Danio rerio Cell adhesion molecule 2a (cadm2a) [A0A8M2B1G4]

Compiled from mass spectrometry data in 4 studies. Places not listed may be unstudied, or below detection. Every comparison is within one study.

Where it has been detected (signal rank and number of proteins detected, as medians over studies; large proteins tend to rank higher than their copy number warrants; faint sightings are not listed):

- eye: no. 1200 of 2700 (1 study)
- embryo: no. 2300 of 7700 (1 study)
- PAC2 cells: no. 2500 of 6400 (1 study)
- larva: no. 2800 of 6000 (1 study)